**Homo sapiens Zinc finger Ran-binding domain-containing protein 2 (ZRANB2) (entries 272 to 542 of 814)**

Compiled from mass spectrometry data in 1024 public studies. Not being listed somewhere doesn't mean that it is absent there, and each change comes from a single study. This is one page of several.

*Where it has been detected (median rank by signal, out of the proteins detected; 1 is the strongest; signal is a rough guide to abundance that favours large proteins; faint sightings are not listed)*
  activated CD4+ T cells; no. 1400 of 3400 (1 study)
  HCT116 cells; no. 1800 of 5600 (30 studies, middle half 1400 to 2200)
  GAMG cells; no. 2100 of 7000 (2 studies, 1700 to 2400)
  Ramos cells; no. 1800 of 5500 (4 studies, 990 to 4000)
  HT-29 cells; no. 2300 of 8300 (4 studies, 1500 to 3000)
  OMM2.5 cells; no. 1400 of 3400 (1 study)
  HPB-ALL cells; no. 1400 of 3200 (1 study)
  SW1463 cells; no. 2300 of 8600 (1 study)
  ME-1 cells; no. 1900 of 5800 (1 study)
  Hs 766T cells; no. 1100 of 2100 (1 study)
  mesenchymal stem cells; no. 2100 of 6900 (2 studies, 1500 to 2700)
  astrocytes (Homo sapiens with Severe acute respiratory syndrome coronavirus 2); no. 1900 of 5600 (1 study)
  MRC-5 cells (Homo sapiens with Simian adenovirus Y25 with Severe acute respiratory syndrome coronavirus 2); no. 1900 of 5900 (1 study)
  hESC-derived organoids; no. 2100 of 7200 (1 study)
  retinal pigment epithelium; no. 2100 of 7100 (1 study)
  prostate; no. 1700 of 4700 (2 studies, 1400 to 2000)
  THP-1 macrophages; no. 1800 of 5200 (8 studies, middle half 1300 to 2500)
  peripheral blood leukocytes; no. 1600 of 4100 (1 study)
  differentiated neural progenitor cells; no. 1900 of 5900 (1 study)
  SGBS preadipocytes; no. 1300 of 2600 (1 study)
  SUP-T1 cells; no. 1300 of 2700 (2 studies, 1200 to 1400)
  MDA-MB-231 cells; no. 1800 of 4900 (28 studies, middle half 1300 to 1900)
  CD34+ bone marrow cells; no. 1600 of 4100 (1 study)
  HCT-15 cells; no. 2000 of 5900 (2 studies, 1600 to 2300)
  glioma stem cells; no. 2400 of 8500 (2 studies, 1300 to 3400)
  HMy2.C1R cells; no. 2300 of 7700 (1 study)
  oral squamous cell carcinoma; no. 1700 of 4600 (1 study)
  H4 neuroglioma cells; no. 1500 of 3500 (1 study)
  LM2 cells; no. 2200 of 7400 (1 study)
  ALL-SIL cells; no. 1500 of 3300 (1 study)
  primary hepatocytes; no. 1900 of 5400 (2 studies, 1800 to 1900)
  pancreatic islets; no. 1800 of 4700 (3 studies, 1200 to 2100)
  HMC3 cells; no. 2300 of 8100 (2 studies, 1300 to 3300)
  lentoid bodies; no. 2400 of 8700 (1 study)
  meibomian gland carcinoma cells; no. 1600 of 3800 (1 study)
  C1R cells; no. 1200 of 2200 (1 study)
  A549-ACE2 cells (Homo sapiens with Severe acute respiratory syndrome coronavirus 2); no. 2000 of 5700 (3 studies, 1900 to 3100)
  brain organoids (Homo sapiens with Oropouche virus); no. 1900 of 5200 (1 study)
  LNCaP cells; no. 2100 of 6300 (5 studies, 1100 to 2200)
  BEAS-2B cells; no. 1900 of 5100 (2 studies, 1200 to 2600)
  midbrain organoids; no. 1700 of 4400 (2 studies, 1500 to 2000)
  Hs 578T cells; no. 2000 of 5600 (2 studies, 1900 to 2000)
  786-O cells; no. 1200 of 2200 (1 study)
  iPSC-derived neurons; no. 2100 of 6600 (5 studies, 1400 to 4600)
  Huh7 cells (Homo sapiens with Poliovirus); no. 1100 of 1800 (1 study)
  RPE1 cells; no. 1600 of 3800 (4 studies, 940 to 2900)
  NB4 cells; no. 1900 of 4900 (2 studies, 1700 to 2100)
  synovial fibroblasts; no. 1700 of 4100 (2 studies, 660 to 2700)
  kidney; no. 1800 of 4500 (1 study)
  2102Ep cells; no. 1500 of 3200 (1 study)
  cancer cell lines; no. 2200 of 6900 (2 studies, 1400 to 3100)
  lung microvascular endothelial cells; no. 1800 of 4600 (1 study)
  OCI-AML3 cells; no. 1800 of 4300 (3 studies, 1300 to 1900)
  prostate cancer organoids; no. 2300 of 7100 (1 study)
  colorectal adenoma; no. 1900 of 5200 (2 studies, 1500 to 2300)
  1BR3-hTERT cells; no. 2300 of 7400 (1 study)
  LN-18 cells; no. 1300 of 2300 (1 study)
  A549-ACE2 cells; no. 2000 of 5700 (3 studies, 1900 to 3000)
  PEER cells; no. 1600 of 3400 (1 study)
  pancreatic tumor; no. 2500 of 8200 (2 studies, 1200 to 3700)
  pancreatic stellate cells; no. 1400 of 2800 (2 studies, 880 to 2000)
  OCI-Ly1 cells; no. 2400 of 7900 (1 study)
  naive pluripotent stem cells; no. 1800 of 4300 (1 study)
  dorsolateral prefrontal cortex; no. 1400 of 2800 (1 study)
  SET-2 cells; no. 2100 of 5900 (1 study)
  OVSAHO cells; no. 1900 of 5000 (1 study)
  low-grade serous ovarian carcinoma cell lines; no. 2000 of 5500 (1 study)
  DLD-1 cells; no. 1900 of 4600 (7 studies, 960 to 2400)
  NCI-H1568 cells; no. 2300 of 7200 (1 study)
  OE33 cells; no. 2000 of 5500 (1 study)
  glioblastoma stem cells; no. 1600 of 3400 (1 study)
  HepG2 cells; no. 2200 of 6200 (19 studies, middle half 1700 to 2700)
  ERα-CALUX cells; no. 1900 of 4700 (1 study)
  SK-N-SH cells; no. 1600 of 3300 (1 study)
  AGS cells; no. 2000 of 5300 (3 studies, 1800 to 2300)
  HMEC-1 cells; no. 1600 of 3300 (1 study)
  KYSE-270 cells; no. 2500 of 8300 (1 study)
  breast tumor; no. 1900 of 4700 (4 studies, 1300 to 3300)
  MRC-5 cells; no. 1900 of 4700 (2 studies, 1900 to 2000)
  A549-hACE2 cells (Homo sapiens with Severe acute respiratory syndrome coronavirus 2); no. 2300 of 6700 (1 study)
  NCI-H23 cells; no. 2100 of 5400 (2 studies, 1400 to 2700)
  OV81.2 cells; no. 2400 of 7200 (1 study)
  trophoblast stem cells; no. 2000 of 5200 (2 studies, 1800 to 2200)
  A549-hACE2 cells; no. 2300 of 6700 (1 study)
  colorectal tumor; no. 2400 of 7000 (2 studies, 2200 to 2500)
  HepaRG cells; no. 1300 of 2200 (2 studies, 1200 to 1500)
  KARPAS-45 cells; no. 1600 of 3400 (1 study)
  Huh7 cells (Homo sapiens with Severe acute respiratory syndrome coronavirus 2); no. 2200 of 5900 (2 studies, 840 to 3500)
  iPSC-derived podocytes; no. 1600 of 3400 (1 study)
  esophagus; no. 2200 of 5900 (2 studies, 1200 to 3100)
  RC-K8 cells; no. 2500 of 7800 (1 study)
  P12-ICHIKAWA cells; no. 1600 of 3300 (1 study)
  LX-2 cells; no. 2400 of 7300 (2 studies, 1700 to 3100)
  SUIT-2 cells; no. 1300 of 2100 (1 study)
  melanoma; no. 2400 of 7300 (3 studies, 2200 to 2600)
  HUVEC; no. 2500 of 7500 (4 studies, 1200 to 3000)
  HPNE cells; no. 2000 of 4900 (1 study)
  SK-N-SH cells (Homo sapiens with Japanese encephalitis virus); no. 1600 of 3200 (1 study)
  NCI-H292 cells; no. 2200 of 6000 (1 study)
  ES-2 cells; no. 2000 of 4800 (1 study)
  articular chondrocytes; no. 2500 of 7200 (1 study)
  OVCAR-3 cells; no. 2500 of 7300 (3 studies, 1100 to 2700)
  OCI cells; no. 1500 of 2900 (1 study)
  MCF-7 cells; no. 2300 of 6400 (19 studies, middle half 1800 to 2500)
  BxPC-3 cells; no. 1700 of 3400 (2 studies)
  astrocytes; no. 1800 of 4000 (3 studies, 1400 to 2600)
  HaCaT cells; no. 2200 of 5800 (5 studies, 1700 to 3000)
  KURAMOCHI cells; no. 2100 of 5100 (1 study)
  neuroblastoma cells; no. 1800 of 3800 (1 study)
  neuroepithelial stem cells; no. 1600 of 3200 (1 study)
  U251 cells; no. 2100 of 5400 (3 studies, 1100 to 2300)
  induced hepatocytes; no. 2200 of 5900 (1 study)
  Huh7 cells; no. 2500 of 7400 (9 studies, middle half 1600 to 3300)
  NCI-H660 cells; no. 2800 of 9500 (1 study)
  LN-229 cells; no. 1600 of 2900 (1 study)
  WaGa cells (Homo sapiens with Merkel cell polyomavirus); no. 1900 of 4200 (1 study)
  iPSC-derived astrocytes (Homo sapiens with JC polyomavirus); no. 2600 of 7600 (1 study)
  Huh7 cells (Homo sapiens with MERS coronavirus); no. 2400 of 6900 (1 study)
  SU.86.86 cells; no. 2600 of 7900 (1 study)
  neural stem cell spheroids; no. 1500 of 2600 (1 study)
  Caki-1 cells; no. 1700 of 3400 (1 study)
  SK-N-SH cells (Homo sapiens with West Nile virus); no. 1700 of 3200 (1 study)
  D283 Med cells; no. 2900 of 9600 (1 study)
  liver sinusoidal endothelial cells; no. 2500 of 6800 (1 study)
  osteosarcoma cells; no. 2500 of 7100 (1 study)
  olfactory mucosa; no. 1700 of 3300 (1 study)
  LGG275 astrocytoma cells; no. 2200 of 5300 (1 study)
  iPSC-derived cardiomyocytes; no. 2000 of 4600 (6 studies, 840 to 2800)
  iPS cells; no. 1900 of 3800 (4 studies, 1400 to 3200)
  SK-N-BE(2) cells (Homo sapiens with Human alphaherpesvirus 3); no. 2300 of 5600 (1 study)
  bone marrow mesenchymal stromal cells; no. 2300 of 5800 (1 study)
  OECM-1 cells; no. 2500 of 6700 (1 study)
  valve interstitial cells; no. 2600 of 7600 (1 study)
  brainstem organoids; no. 1700 of 3000 (1 study)
  U-87 MG cells; no. 2700 of 7900 (2 studies, 2300 to 3100)
  giant cell tumor of bone cells; no. 2600 of 7000 (1 study)
  293T cells (Homo sapiens with Severe acute respiratory syndrome coronavirus 2); no. 2700 of 7600 (1 study)
  KGN cells; no. 2100 of 4600 (2 studies, 1700 to 2400)
  pancreatic neuroendocrine neoplasm; no. 2600 of 7000 (1 study)
  OKF6/TERT1 cells; no. 2000 of 4100 (1 study)
  Caco-2 cells (Homo sapiens with Severe acute respiratory syndrome coronavirus 2); no. 2200 of 5100 (4 studies, 1700 to 3300)
  renal proximal tubular epithelial cells (Homo sapiens with BK polyomavirus); no. 2700 of 7500 (1 study)
  ECRF24 cells; no. 1800 of 3300 (1 study)
  BE(2)-C cells; no. 2300 of 5400 (2 studies)
  HUVEC-CS cells; no. 2400 of 5900 (1 study)
  THP-1 cells (Homo sapiens with Semliki Forest virus); no. 2200 of 4900 (1 study)
  PANC-1 and stellate cell co-culture; no. 1500 of 2200 (1 study)
  RH36 cells; no. 2000 of 4300 (1 study)
  bone marrow leukemic blasts; no. 1400 of 2200 (1 study)
  H226 cells; no. 1800 of 3100 (1 study)
  renal proximal tubular epithelial cells; no. 2700 of 7500 (1 study)
  PC-3 and PC-3M cells; no. 1600 of 2600 (1 study)
  SU-DIPGXIII cells; no. 1600 of 2600 (1 study)
  glioblastoma cells; no. 2500 of 6400 (5 studies, 1500 to 3600)
  HPAC cells; no. 2500 of 6100 (1 study)
  iPSC-derived cardiac cells; no. 2600 of 6800 (1 study)
  breast; no. 2600 of 6600 (2 studies, 1200 to 3900)
  TIG-3 cells; no. 2600 of 6700 (1 study)
  KM12L4a cells; no. 2400 of 5600 (1 study)
  CCRF-CEM cells; no. 1900 of 3600 (1 study)
  colorectal cancer organoids; no. 2500 of 6300 (2 studies, 1900 to 3100)
  A549 cells; no. 2600 of 6500 (21 studies, middle half 2100 to 3300)
  293T cells; no. 2300 of 5400 (2 studies, 1900 to 2800)
  monocytes; no. 2000 of 3900 (1 study)
  RD cells (Homo sapiens with Enterovirus A71); no. 1600 of 2600 (1 study)
  cortical neurons; no. 1500 of 2200 (1 study)
  placental villi; no. 1800 of 3200 (1 study)
  SK-OV-3 cells; no. 1900 of 3400 (4 studies, 950 to 2500)
  cerebellum; no. 2000 of 3700 (2 studies, 1300 to 2600)
  stem cell-derived cardiomyocyte aggregates; no. 2000 of 4000 (1 study)
  MOLT-16 cells; no. 1900 of 3400 (1 study)
  HFFF-TERT fibroblasts (Homo sapiens with Human betaherpesvirus 5); no. 2700 of 7000 (2 studies, 1100 to 4300)
  Calu-3 cells; no. 2800 of 7400 (2 studies, 2100 to 3500)
  patient-derived glioblastoma cells; no. 2100 of 4100 (1 study)
  endothelial cells; no. 2200 of 4300 (1 study)
  skin; no. 2200 of 4700 (3 studies, 1700 to 2700)
  HPDE cells; no. 1700 of 2500 (1 study)
  PSN1 cells; no. 3100 of 8900 (1 study)
  AML cells; no. 2500 of 5800 (4 studies, 980 to 2900)
  HPAF-II cells; no. 2300 of 4900 (1 study)
  internal thoracic artery endothelial cells; no. 1800 of 3000 (1 study)
  hippocampal graft (Homo sapiens with Mus musculus); no. 2900 of 7600 (1 study)
  N/TERT-1 keratinocytes; no. 2700 of 6900 (1 study)
  A549 cells (Homo sapiens with Severe acute respiratory syndrome coronavirus 2); no. 2600 of 6000 (2 studies, 1800 to 3300)
  cervical squamous cell carcinoma cells; no. 2600 of 6300 (1 study)
  cholangiocytes; no. 2900 of 7500 (1 study)
  placental villi (Homo sapiens with Zika virus); no. 1900 of 3200 (1 study)
  exocrine pancreas parenchyma; no. 1600 of 2500 (1 study)
  HSMM-C3 cells; no. 2100 of 4100 (1 study)
  luminal progenitor cells; no. 2500 of 5800 (1 study)
  C-28/I2 cells; no. 2100 of 3800 (1 study)
  CHLA-266 cells; no. 1700 of 2700 (1 study)
  pluripotent stem cell-derived neurons; no. 2100 of 4100 (1 study)
  pleura; no. 2500 of 5500 (1 study)
  osteoblasts; no. 2800 of 7100 (1 study)
  3D bone model; no. 1900 of 3300 (1 study)
  WI-38 cells; no. 1700 of 2500 (1 study)
  CA1 region of hippocampus; no. 2500 of 5300 (1 study)
  skin fibroblasts; no. 2300 of 4400 (7 studies, 1100 to 2400)
  cortical organoids; no. 2400 of 4900 (4 studies, 2000 to 3100)
  MKL-1 cells (Homo sapiens with Merkel cell polyomavirus); no. 2100 of 3900 (1 study)
  honeycomb cyst airway; no. 2000 of 3500 (1 study)
  granulosa cells; no. 2500 of 5200 (2 studies, 1700 to 3200)
  skin tumor; no. 2800 of 6500 (1 study)
  cardiac organoids; no. 2500 of 5200 (2 studies, 2300 to 2600)
  CD8+ T cell clones; no. 1800 of 2800 (1 study)
  pheochromocytoma cells; no. 2100 of 3600 (1 study)
  BT-20 cells; no. 3100 of 8100 (1 study)
  PNT1A cells; no. 2500 of 5300 (1 study)
  HFFF2 cells (Homo sapiens with Human betaherpesvirus 5); no. 2900 of 6800 (1 study)
  HBEC3-KT cells; no. 2400 of 4600 (1 study)
  bronchial epithelial cells; no. 2100 of 3700 (1 study)
  DU145 cells; no. 2700 of 6200 (2 studies, 2300 to 3200)
  frontal lobe; no. 1900 of 3000 (1 study)
  SK-MEL-239 cells; no. 2400 of 4700 (1 study)
  HGEK-16 gingival keratinocytes (Homo sapiens with Aggregatibacter aphrophilus with Aggregatibacter actinomycetemcomitans); no. 2000 of 3300 (1 study)
  hippocampus; no. 2600 of 5300 (1 study)
  NB1 cells; no. 3200 of 8300 (2 studies, 3000 to 3400)
  Panc 10.05 cells; no. 2600 of 5500 (1 study)
  exocrine pancreas; no. 2700 of 5800 (2 studies, 2400 to 3000)
  AsPC-1 cells; no. 2900 of 6700 (1 study)
  dental pulp stem cells; no. 2300 of 4400 (1 study)
  HFFF2 cells; no. 2900 of 6700 (1 study)
  SK-N-BE(2)-C cells; no. 2400 of 4700 (1 study)
  IGROV1 cells; no. 2600 of 5200 (1 study)
  colon; no. 2400 of 4600 (4 studies, 2100 to 3300)
  pancreatic cancer cell lines; no. 2100 of 3500 (1 study)
  Capan-2 cells; no. 2100 of 3600 (2 studies, 1500 to 2700)
  CaOV3 cells; no. 2600 of 5000 (1 study)
  PeTa cells; no. 2200 of 3700 (1 study)
  umbilical vein endothelial cells; no. 2600 of 5400 (5 studies, 1100 to 3100)
  SiHa cells (Homo sapiens with Human papillomavirus type 16); no. 2300 of 3900 (1 study)
  brown adipocytes; no. 2000 of 3100 (1 study)
  iPSC-derived midbrain dopaminergic neurons; no. 3000 of 6800 (2 studies, 1600 to 4400)
  NIH:OVCAR-3 cells; no. 2500 of 4900 (1 study)
  perirhinal cortex; no. 2500 of 4900 (1 study)
  EGI-1 cells; no. 2800 of 5800 (1 study)
  soleus muscle; no. 2200 of 3600 (1 study)
  SNU-423 cells; no. 3000 of 6600 (1 study)
  HGEK-16 gingival keratinocytes; no. 2000 of 3100 (1 study)
  MEL202 R625G-DEG cells; no. 3300 of 7900 (1 study)
  olfactory bulb; no. 2100 of 3300 (1 study)
  entorhinal cortex; no. 2600 of 4800 (1 study)
  HGEK-16 gingival keratinocytes (Homo sapiens with Aggregatibacter aphrophilus); no. 2100 of 3300 (1 study)
  Ewing sarcoma cells; no. 3200 of 7300 (1 study)
  ACHN cells; no. 2200 of 3400 (1 study)
  Huh7 cells (Homo sapiens with SARS coronavirus); no. 3000 of 6500 (1 study)
  H1975 cells; no. 2000 of 3000 (1 study)
  keratinocytes; no. 2300 of 3900 (4 studies, 2000 to 2500)
  glioblastoma primary cells; no. 2100 of 3200 (1 study)
  monocyte-derived macrophages; no. 2900 of 6300 (2 studies, 2900 to 3000)
  SCC-25 cells; no. 2100 of 3300 (1 study)
  NCI-H1650 cells; no. 2200 of 3300 (1 study)
  COR-L24 cells; no. 3500 of 8500 (1 study)
  colon mucosa; no. 2500 of 4600 (2 studies, 2400 to 2700)
  Calu-3 cells (Homo sapiens with Severe acute respiratory syndrome coronavirus 2); no. 3200 of 7400 (3 studies, 1700 to 3600)
  transplanted colon organoids; no. 3100 of 6700 (1 study)
  bone marrow mesenchymal stem cells; no. 3200 of 7100 (1 study)
  skeletal muscle; no. 2700 of 5100 (1 study)
  dermal fibroblasts; no. 2900 of 5800 (6 studies, 1800 to 4200)
  jejunal enteroids; no. 3100 of 6700 (1 study)
  monocyte-derived mature dendritic cells; no. 2400 of 3800 (1 study)
  mesangial cells; no. 3100 of 6800 (1 study)
  Hep3B2.1-7 cells; no. 3100 of 6600 (1 study)
  epidermis of skin equivalent; no. 2300 of 3700 (1 study)
  cerebral cortex; no. 3000 of 6200 (2 studies, 2800 to 3200)
  HGEK-16 gingival keratinocytes (Homo sapiens with Aggregatibacter actinomycetemcomitans); no. 2200 of 3300 (1 study)
  colon goblet cells; no. 3200 of 6800 (1 study)
  liver metastasis; no. 3200 of 7000 (1 study)
  nasal mucosa; no. 2400 of 4000 (1 study)
  synovial membrane; no. 3200 of 7000 (1 study)